ACO2 – Aconitate hydratase, mitochondrial in Oryctolagus cuniculus

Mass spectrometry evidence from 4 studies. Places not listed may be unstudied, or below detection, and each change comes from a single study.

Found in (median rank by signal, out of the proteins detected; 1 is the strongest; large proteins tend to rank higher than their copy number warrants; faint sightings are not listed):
• heart left ventricle  #21 of 4300 (1 study)
• liver  #110 of 1100 (1 study)
• liver (Oryctolagus cuniculus with Rabbit haemorrhagic disease virus)  #120 of 1200 (1 study)

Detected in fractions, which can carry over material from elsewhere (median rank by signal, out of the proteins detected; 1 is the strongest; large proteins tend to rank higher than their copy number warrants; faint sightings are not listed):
• sperm, membranes  #51 of 680 (1 study)
• brain, extracellular vesicles  #140 of 1600 (1 study)